**KAB1 (Probable voltage-gated potassium channel subunit beta) in Arabidopsis thaliana**

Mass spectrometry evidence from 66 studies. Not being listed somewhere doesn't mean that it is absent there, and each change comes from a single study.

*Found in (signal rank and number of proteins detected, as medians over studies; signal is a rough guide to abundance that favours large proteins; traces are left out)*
  root — no. 460 of 4800 (7 studies, 170 to 950)
  leaf epidermis (Arabidopsis thaliana with Fusarium graminearum) — no. 560 of 3600 (1 study)
  seed — no. 370 of 1400 (3 studies, 240 to 500)
  dry seed — no. 520 of 2800 (1 study)
  cultured cells — no. 620 of 3500 (3 studies, 620 to 1000)
  leaf epidermis — no. 640 of 3700 (1 study)
  shoot — no. 730 of 4400 (5 studies, 260 to 1500)
  rosette — no. 660 of 3100 (4 studies, 460 to 1100)
  whole plant — no. 860 of 4600 (5 studies, 520 to 2800)
  cell suspension culture — no. 980 of 4800 (1 study)
  seedling — no. 900 of 3900 (20 studies, middle half 700 to 1100)
  leaf trichomes — no. 510 of 940 (1 study)
  embryo — no. 730 of 1900 (1 study)
  leaf — no. 1000 of 2600 (13 studies, middle half 930 to 1200)
  seedling (Arabidopsis thaliana with Actinacidiphila cocklensis) — no. 1300 of 2400 (1 study)
  seedling (Arabidopsis thaliana with Actinacidiphila bryophytorum) — no. 1300 of 2400 (1 study)

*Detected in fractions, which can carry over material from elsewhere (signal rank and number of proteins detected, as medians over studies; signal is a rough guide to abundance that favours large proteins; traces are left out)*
  seed, monosomes — no. 440 of 6300 (1 study)
  leaf, ammonium sulfate fraction — no. 240 of 1300 (1 study)
  seed, polysomes — no. 570 of 5300 (1 study)
  chloroplasts — no. 620 of 3700 (1 study)
  cell suspension culture, soluble fraction — no. 1000 of 6000 (1 study)

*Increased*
  Cvi-0 vs Col-0, imbibed seeds, monosomal fraction — seeds of Arabidopsis thaliana accession Cvi-0 vs seeds of Arabidopsis thaliana accession Col-0 — 2.2-fold (n=3)
  Cvi-0 vs Col-0, imbibed seeds, polysomal fraction — seeds of Arabidopsis thaliana accession Cvi-0 vs seeds of Arabidopsis thaliana accession Col-0 — 3.1-fold (n=3)
  lincomycin vs untreated, in gun1-102 mutant — 6-day-old Arabidopsis thaliana gun1-102 mutant seedlings — 1.7-fold (n=3)

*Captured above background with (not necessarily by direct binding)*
  K48-linked tetraubiquitin pull-down vs monoubiquitin — pull-downs from leaves of four-week-old Arabidopsis thaliana plants 24 h after spraying with 0.5 mM salicylic acid — 2.4-fold (n=3)
  M1-linked tetraubiquitin pull-down vs monoubiquitin — pull-downs from leaves of four-week-old Arabidopsis thaliana plants 24 h after spraying with 0.5 mM salicylic acid — 4.7-fold (n=3)
  GBPL3-TurboID-3HA pull-down vs wild-type control pull-down — streptavidin pull-downs from biotin-treated 7-day-old Arabidopsis thaliana seedlings — 2.2-fold (n=2)
  GFP-FREE1 pull-down vs GFP alone — anti-GFP pull-downs from Arabidopsis thaliana seedlings — quantified only in GFP-FREE1 (n=3)
  TML-AP-2μ-linker-GFP pull-down vs Col-0 control pull-down — anti-GFP pull-downs from 5-day-old Arabidopsis thaliana seedlings — 9-fold (n=3)
  pri-miR159a stem-loop RNA pull-down vs empty beads — streptavidin bead pull-downs of nucleoplasmic extracts from aerial parts of 14-day-old Arabidopsis thaliana Col-0 plants — 14-fold (n=4)